## Proteome of quadriceps muscle from diet-induced obese wild-type male mice [1-258 of 3104]

Quadriceps muscles were taken from adult male C57BL/6J mice made obese on a high-fat, high-sucrose diet. These animals were the wild-type controls in a study of inceptor, a receptor that ends insulin and IGF1 receptor signalling. Whole muscle was lysed and measured by label-free data-independent mass spectrometry.

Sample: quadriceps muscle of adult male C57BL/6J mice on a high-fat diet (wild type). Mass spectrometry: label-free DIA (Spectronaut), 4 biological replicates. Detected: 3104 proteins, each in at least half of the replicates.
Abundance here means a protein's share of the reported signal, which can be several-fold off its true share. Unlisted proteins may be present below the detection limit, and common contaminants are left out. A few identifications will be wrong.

Actin, alpha cardiac muscle 1 (Actc1): 240000 ppm; Creatine kinase M-type (Ckm): 210000 ppm; Parvalbumin alpha (Pvalb): 84000 ppm; Fructose-bisphosphate aldolase A (Aldoa): 43000 ppm; Beta-enolase (Eno3): 29000 ppm; Myoglobin (Mb): 19000 ppm; Tropomyosin alpha-1 chain (Tpm1): 16000 ppm; Adenylate kinase isoenzyme 1 (Ak1): 14000 ppm; Creatine kinase U-type, mitochondrial (Ckmt1): 14000 ppm; Myosin-4 (Myh4): 11000 ppm; GLOBIN domain-containing protein (Hbb-bs): 10000 ppm; Pyruvate kinase PKM (Pkm): 8600 ppm; Isoform of P21107, Tropomyosin alpha-3 chain (Tpm3): 5800 ppm; Hemoglobin subunit beta-1 (Hbb-b1): 5500 ppm; L-lactate dehydrogenase A chain (Ldha): 5400 ppm; Alpha-actinin-3 (Actn3): 5300 ppm; Glyceraldehyde-3-phosphate dehydrogenase (Gapdh): 5100 ppm; Hemoglobin subunit alpha (Hba): 5000 ppm; Sarcoplasmic/endoplasmic reticulum calcium ATPase 1 (Atp2a1): 4600 ppm; Triosephosphate isomerase (Tpi1): 4400 ppm; Albumin (Alb): 4400 ppm; Myosin light chain 1/3, skeletal muscle isoform (Myl1): 4200 ppm; ATP synthase F(1) complex catalytic subunit beta, mitochondrial (Atp5f1b): 3900 ppm; ATP-dependent 6-phosphofructokinase, muscle type (Pfkm): 3600 ppm; Calsequestrin-1 (Casq1): 3400 ppm; Myosin regulatory light chain 11 (Myl11): 3300 ppm.
ADP/ATP translocase 1 (Slc25a4): 3100 ppm; Fatty acid-binding protein, heart (Fabp3): 2900 ppm; Elongation factor 1-alpha 2 (Eef1a2): 2900 ppm; Succinate--CoA ligase [ADP/GDP-forming] subunit alpha, mitochondrial (Suclg1): 2600 ppm; Sarcalumenin (Srl): 2600 ppm; Desmoplakin (Dsp): 2500 ppm, detected in 3 of 4; Tropomyosin beta chain (Tpm2): 2500 ppm; Cytochrome c oxidase subunit 8B, mitochondrial (Cox8b): 2200 ppm; Adenylate kinase isoenzyme 5 (Ak5): 2100 ppm, detected in 3 of 4; Actin, cytoplasmic 2 (Actg1): 2100 ppm; ADP/ATP translocase 2 (Slc25a5): 2000 ppm; Phosphoglycerate mutase 1 (Pgam1): 2000 ppm; Isoform of Q9QZ47, Troponin T, fast skeletal muscle (Tnnt3): 1900 ppm; Myozenin-1 (Myoz1): 1800 ppm; Cytochrome c, somatic (Cycs): 1800 ppm; Troponin I, fast skeletal muscle (Tnni2): 1700 ppm; Cytochrome c oxidase subunit NDUFA4 (Ndufa4): 1500 ppm; Carbonic anhydrase 3 (Ca3): 1500 ppm; Collagen alpha-1(I) chain (Col1a1): 1500 ppm; Isoform of Q9R062, Glycogenin (Gyg): 1500 ppm; ATP synthase F(1) complex subunit alpha, mitochondrial (Atp5f1a): 1500 ppm; Alpha-actinin-2 (Actn2): 1400 ppm; Creatine kinase S-type, mitochondrial (Ckmt2): 1300 ppm; Myosin-2 (Myh2): 1200 ppm; Myosin, heavy polypeptide 13, skeletal muscle (Myh13): 1200 ppm; Peroxiredoxin-5, mitochondrial (Prdx5): 1200 ppm.
Glycerol-3-phosphate dehydrogenase [NAD(+)], cytoplasmic (Gpd1): 1200 ppm; Phosphoglycerate kinase 1 (Pgk1): 1100 ppm; Malate dehydrogenase, mitochondrial (Mdh2): 1100 ppm; PDZ and LIM domain protein 7 (Pdlim7): 1100 ppm; Cytochrome b-c1 complex subunit 7 (Uqcrb): 1100 ppm; Tubulin beta-5 chain (Tubb5): 1100 ppm; Mimecan (Ogn): 1100 ppm; Aconitate hydratase, mitochondrial (Aco2): 1100 ppm; AP-2 complex subunit sigma (Ap2s1): 1000 ppm; ATP synthase F(0) complex subunit g, mitochondrial (Atp5mg): 1000 ppm; Isoform of Q80Z38, SH3 and multiple ankyrin repeat domains protein 2 (Shank2): 1000 ppm, detected in 3 of 4; Solute carrier family 25 member 3 (Slc25a3): 1000 ppm; Phosphoglucomutase-1 (Pgm1): 990 ppm; Cytochrome c oxidase subunit 6A2, mitochondrial (Cox6a2): 950 ppm; Alpha-crystallin B chain (Cryab): 930 ppm; Isoform of Q8R3Z5, Calcium channel voltage-dependent subunit beta 1 (Cacnb1): 900 ppm; Superoxide dismutase [Cu-Zn] (Sod1): 890 ppm; NADH dehydrogenase [ubiquinone] flavoprotein 2, mitochondrial (Ndufv2): 880 ppm; Myc box-dependent-interacting protein 1 (Bin1): 860 ppm; Reticulon-2 (Rtn2): 850 ppm; ATP synthase peripheral stalk subunit d, mitochondrial (Atp5pd): 840 ppm; Cytochrome c oxidase subunit 6C (Cox6c): 840 ppm; Mitochondrial 2-oxoglutarate/malate carrier protein (Slc25a11): 830 ppm; Myosin-binding protein H (Mybph): 830 ppm; Isoform of A2ASS6, Titin (Ttn): 830 ppm; Glycogen phosphorylase, brain form (Pygb): 820 ppm.
Eukaryotic translation initiation factor 5A-1 (Eif5a): 810 ppm; Synaptotagmin-like protein 2 (Sytl2): 780 ppm; Aspartate aminotransferase, cytoplasmic (Got1): 780 ppm; Protein Niban 2 (Niban2): 760 ppm, detected in 3 of 4; NADH dehydrogenase [ubiquinone] 1 alpha subcomplex subunit 7 (Ndufa7): 750 ppm; Myozenin-3 (Myoz3): 740 ppm; Galectin-1 (Lgals1): 710 ppm; ATP synthase peripheral stalk subunit OSCP, mitochondrial (Atp5po): 710 ppm; Isoform of P97447, Four and a half LIM domains protein 1 (Fhl1): 710 ppm; Elongation factor 1-alpha 1 (Eef1a1): 710 ppm; Phosphoglycerate mutase 2 (Pgam2): 700 ppm; Phosphatidylethanolamine-binding protein 1 (Pebp1): 690 ppm; NADH dehydrogenase [ubiquinone] flavoprotein 1, mitochondrial (Ndufv1): 680 ppm; Aspartate aminotransferase, mitochondrial (Got2): 660 ppm; PDZ and LIM domain protein 5 (Pdlim5): 630 ppm; LIM domain-binding protein 3 (Ldb3): 630 ppm; NADH dehydrogenase [ubiquinone] 1 alpha subcomplex subunit 12 (Ndufa12): 620 ppm; Myomesin 2 (Myom2): 620 ppm; Isoform of P01942, GLOBIN domain-containing protein (Hba-a1): 610 ppm; Collagen alpha-2(I) chain (Col1a2): 610 ppm; Tubulin alpha-4A chain (Tuba4a): 600 ppm; Isocitrate dehydrogenase [NAD] subunit alpha, mitochondrial (Idh3a): 590 ppm; Fumarate hydratase, mitochondrial (Fh): 590 ppm; UTP--glucose-1-phosphate uridylyltransferase (Ugp2): 580 ppm; Nucleoside diphosphate kinase B (Nme2): 570 ppm; Superoxide dismutase [Mn], mitochondrial (Sod2): 560 ppm.
Alpha-1-antitrypsin 1-1 (Serpina1a): 550 ppm; Glycogen phosphorylase, muscle form (Pygm): 550 ppm; Non-selective voltage-gated ion channel VDAC1 (Vdac1): 540 ppm; Acyl-CoA-binding protein (Dbi): 530 ppm; Histone H4 (H4c1): 530 ppm; Cytochrome c oxidase subunit 6B1 (Cox6b1): 520 ppm; Thioredoxin (Txn): 520 ppm; SH3 domain-containing protein (Neb): 520 ppm; Neuronal PAS domain-containing protein 3 (Npas3): 510 ppm, detected in 2 of 4; Heat shock protein HSP 90-beta (Hsp90ab1): 510 ppm; Malate dehydrogenase, cytoplasmic (Mdh1): 500 ppm; Enoyl-CoA delta isomerase 1, mitochondrial (Eci1): 480 ppm; CDGSH iron-sulfur domain-containing protein 1 (Cisd1): 470 ppm; Gamma-enolase (Eno2): 450 ppm; Lactoylglutathione lyase (Glo1): 450 ppm; Cytochrome c oxidase subunit 1 (Mtco1): 430 ppm; ATP synthase peripheral stalk subunit b, mitochondrial (Atp5pb): 420 ppm; Aldo-keto reductase family 1 member B1 (Akr1b1): 410 ppm; Actin, alpha skeletal muscle (Acta1): 410 ppm; Myosin light chain 3 (Myl3): 410 ppm; Glutathione S-transferase Mu 2 (Gstm2): 410 ppm; Tropomodulin-4 (Tmod4): 400 ppm; Electron transfer flavoprotein-ubiquinone oxidoreductase, mitochondrial (Etfdh): 400 ppm; 10 kDa heat shock protein, mitochondrial (Hspe1): 390 ppm; Desmin (Des): 380 ppm; Cytochrome b-c1 complex subunit Rieske, mitochondrial (Uqcrfs1): 380 ppm.
NADH dehydrogenase [ubiquinone] 1 beta subcomplex subunit 7 (Ndufb7): 380 ppm; Isoform of P51174, Long-chain specific acyl-CoA dehydrogenase, mitochondrial (Acadl): 370 ppm; Parkinson disease protein 7 homolog (Park7): 360 ppm; Cytochrome b-c1 complex subunit 1, mitochondrial (Uqcrc1): 360 ppm; Peroxiredoxin-1 (Prdx1): 360 ppm; Cofilin-2 (Cfl2): 350 ppm; FRY-like transcription coactivator (Fryl): 350 ppm, detected in 3 of 4; Histone H2A type 1-B (H2ac4/H2ac6/H2ac7/…): 350 ppm; EH domain-containing protein 2 (Ehd2): 350 ppm; Cytoskeleton-associated protein 4 (Ckap4): 350 ppm; Delta-1-pyrroline-5-carboxylate dehydrogenase, mitochondrial (Aldh4a1): 350 ppm; 14-3-3 protein epsilon (Ywhae): 340 ppm; Protein NDRG2 (Ndrg2): 340 ppm; Succinate dehydrogenase [ubiquinone] iron-sulfur subunit, mitochondrial (Sdhb): 330 ppm; NADH dehydrogenase [ubiquinone] iron-sulfur protein 2, mitochondrial (Ndufs2): 330 ppm; Cytochrome c oxidase subunit 7B, mitochondrial (Cox7b): 330 ppm; Medium-chain specific acyl-CoA dehydrogenase, mitochondrial (Acadm): 320 ppm; Ubiquitin-conjugating enzyme E2 L3 (Ube2l3): 320 ppm; Isocitrate dehydrogenase [NAD] subunit gamma 1, mitochondrial (Idh3g): 320 ppm; Myotilin (Myot): 320 ppm; NADH dehydrogenase [ubiquinone] 1 alpha subcomplex subunit 8 (Ndufa8): 320 ppm; Succinate--CoA ligase [ADP-forming] subunit beta, mitochondrial (Sucla2): 320 ppm; Hexokinase-1 (Hk1): 310 ppm, detected in 3 of 4; ADP-ribose glycohydrolase MACROD1 (Macrod1): 310 ppm; Phosphorylase b kinase gamma catalytic chain, skeletal muscle/heart isoform (Phkg1): 310 ppm; Calmodulin-1 (Calm1/Calm2/Calm3): 300 ppm.
Macrophage migration inhibitory factor (Mif): 300 ppm; Bifunctional purine biosynthesis protein ATIC (Atic): 300 ppm; Heat shock cognate 71 kDa protein (Hspa8): 300 ppm; Cytochrome c oxidase subunit 7C, mitochondrial (Cox7c): 300 ppm; Myomesin-1 (Myom1): 290 ppm; Tubulin beta-4B chain (Tubb4b): 290 ppm; Phosphorylase b kinase regulatory subunit alpha, skeletal muscle isoform (Phka1): 290 ppm; Peroxisomal acyl-coenzyme A oxidase 3 (Acox3): 290 ppm, detected in 3 of 4; Glutamate dehydrogenase 1, mitochondrial (Glud1): 280 ppm; Ras-related protein Rab-1B (Rab1b): 280 ppm; NADH dehydrogenase [ubiquinone] 1 beta subcomplex subunit 10 (Ndufb10): 280 ppm; Mitochondrial pyruvate carrier 1 (Mpc1): 280 ppm; Isoform of P57776, Elongation factor 1-delta (Eef1d): 280 ppm; BAG family molecular chaperone regulator 3 (Bag3): 270 ppm; Carboxypeptidase Q (Cpq): 270 ppm, detected in 3 of 4; Acylphosphatase-2 (Acyp2): 270 ppm; Large ribosomal subunit protein bL28m (Mrpl28): 270 ppm; Glucose-6-phosphate isomerase (Gpi): 270 ppm; Sodium/potassium-transporting ATPase subunit alpha-2 (Atp1a2): 270 ppm; Elongin-C (Eloc): 270 ppm; Serotransferrin (Tf): 270 ppm; Syntaxin-binding protein 1 (Stxbp1): 260 ppm; sn-1-specific diacylglycerol lipase ABHD11 (Abhd11): 260 ppm; Carbonic anhydrase 2 (Ca2): 260 ppm; Endoplasmic reticulum chaperone BiP (Hspa5): 250 ppm; Rab-GAP TBC domain-containing protein (Evi5l): 250 ppm.
TATA-box-binding protein (Tbp): 250 ppm; Non-selective voltage-gated ion channel VDAC3 (Vdac3): 250 ppm; Isoform of O55126, NIPSNAP domain-containing protein (Nipsnap2): 250 ppm; Gp_dh_C domain-containing protein (Gm11214): 250 ppm; F-actin-capping protein subunit alpha-2 (Capza2): 240 ppm; AMP deaminase 1 (Ampd1): 240 ppm; Trimeric intracellular cation channel type A (Tmem38a): 240 ppm; Myelin basic protein (Mbp): 240 ppm; Dihydrolipoyllysine-residue succinyltransferase component of 2-oxoglutarate dehydrogenase complex, mitochondrial (Dlst): 240 ppm; MICOS complex subunit Mic60 (Immt): 240 ppm; Cytochrome c oxidase subunit 5A, mitochondrial (Cox5a): 240 ppm; Myosin-binding protein C, fast-type (Mybpc2): 240 ppm; Myosin, heavy chain 15 (Myh15): 230 ppm; Very long-chain specific acyl-CoA dehydrogenase, mitochondrial (Acadvl): 230 ppm; Rho guanine nucleotide exchange factor 6 (Arhgef6): 230 ppm, detected in 3 of 4; Leucine-rich repeat-containing protein 20 (Lrrc20): 230 ppm; Alpha-enolase (Eno1): 220 ppm; Isoform of Q64105, Sepiapterin reductase (Spr): 220 ppm; Kelch-like protein 41 (Klhl41): 220 ppm; Cytochrome c oxidase subunit 4 isoform 1, mitochondrial (Cox4i1): 220 ppm; Isoform of Q9CY27, Very-long-chain enoyl-CoA reductase (Tecr): 220 ppm; NADH dehydrogenase [ubiquinone] 1 subunit C2 (Ndufc2): 220 ppm; Voltage-dependent calcium channel subunit alpha-2/delta-1 (Cacna2d1): 220 ppm; Cytochrome b (Mt-Cyb): 220 ppm, detected in 3 of 4; Dihydropteridine reductase (Qdpr): 210 ppm; Reticulon-3 (Rtn3): 210 ppm, detected in 3 of 4.
Large ribosomal subunit protein eL8 (Rpl7a): 210 ppm; Adenosine 5'-monophosphoramidase HINT1 (Hint1): 210 ppm; NADH dehydrogenase [ubiquinone] iron-sulfur protein 6, mitochondrial (Ndufs6): 210 ppm; Glycogen [starch] synthase, muscle (Gys1): 210 ppm; Tubulin alpha-1C chain (Tuba1c): 200 ppm; Aldehyde dehydrogenase, mitochondrial (Aldh2): 200 ppm; Phosphorylase b kinase regulatory subunit beta (Phkb): 200 ppm; 60 kDa heat shock protein, mitochondrial (Hspd1): 200 ppm; Decorin (Dcn): 190 ppm; 4-alpha-glucanotransferase (Agl): 190 ppm; 2,4-dienoyl-CoA reductase [(3E)-enoyl-CoA-producing], mitochondrial (Decr1): 190 ppm; NADH dehydrogenase [ubiquinone] iron-sulfur protein 5 (Ndufs5): 190 ppm; Arginase-1 (Arg1): 190 ppm; Electron transfer flavoprotein subunit alpha, mitochondrial (Etfa): 190 ppm; Small muscular protein (Smpx): 190 ppm; Adenylosuccinate synthetase isozyme 1 (Adss1): 190 ppm; Junctophilin-2 (Jph2): 180 ppm; Protein disulfide-isomerase (P4hb): 180 ppm; Dystrophin (Dmd): 180 ppm; Nesprin-2 (Syne2): 180 ppm; 3-ketoacyl-CoA thiolase, mitochondrial (Acaa2): 180 ppm; Ankyrin repeat and SOCS box protein 6 (Asb6): 180 ppm; Fibromodulin (Fmod): 180 ppm; Peptidyl-prolyl cis-trans isomerase A (Ppia): 180 ppm; Tubulin beta-2A chain (Tubb2a): 180 ppm; Glutaredoxin-3 (Glrx3): 170 ppm.
Calumenin (Calu): 170 ppm; ATP synthase F(1) complex subunit gamma, mitochondrial (Atp5f1c): 170 ppm; NADH dehydrogenase [ubiquinone] 1 alpha subcomplex subunit 13 (Ndufa13): 170 ppm; Small ribosomal subunit protein eS1 (Rps3a): 170 ppm; Histone H2B type 2-B (H2bc18): 170 ppm; Glutathione S-transferase P 1 (Gstp1): 170 ppm; Thioredoxin domain-containing protein 17 (Txndc17): 160 ppm; Nuclear transport factor 2 (Nutf2): 160 ppm; Pyruvate dehydrogenase E1 component subunit alpha, somatic form, mitochondrial (Pdha1): 160 ppm; Cytochrome c oxidase subunit 7A2, mitochondrial (Cox7a2): 160 ppm; NADH-ubiquinone oxidoreductase 75 kDa subunit, mitochondrial (Ndufs1): 160 ppm; Signal recognition particle 14 kDa protein (Srp14): 160 ppm, detected in 2 of 4; Short-chain specific acyl-CoA dehydrogenase, mitochondrial (Acads): 160 ppm; Junctophilin-1 (Jph1): 160 ppm; Carnitine O-acetyltransferase (Crat): 160 ppm; Tripartite motif-containing protein 72 (Trim72): 160 ppm; Pyruvate dehydrogenase E1 component subunit beta, mitochondrial (Pdhb): 160 ppm; Trafficking protein particle complex subunit 9 (Trappc9): 160 ppm; Heterogeneous nuclear ribonucleoprotein A3 (Hnrnpa3): 160 ppm; Thioredoxin-dependent peroxide reductase, mitochondrial (Prdx3): 160 ppm; Annexin A2 (Anxa2): 160 ppm; Small ribosomal subunit protein uS4 (Rps9): 150 ppm; Neural proliferation differentiation and control protein 1 (Npdc1): 150 ppm, detected in 2 of 4; Glutamine amidotransferase-like class 1 domain-containing protein 3, mitochondrial (Gatd3): 150 ppm.

Creatine kinase, parvalbumin, glycolytic enzymes (Aldoa, Eno3, Pkm, Gapdh, Pfkm) and fast-fibre isoforms (Myh4, Actn3, Atp2a1, Tnnt3, Tnni2) dominate, which fits the mostly fast, glycolytic quadriceps of the mouse. Haemoglobin and albumin come from blood in the tissue. Actin reported as the cardiac isoform most likely reflects peptides shared with skeletal actin.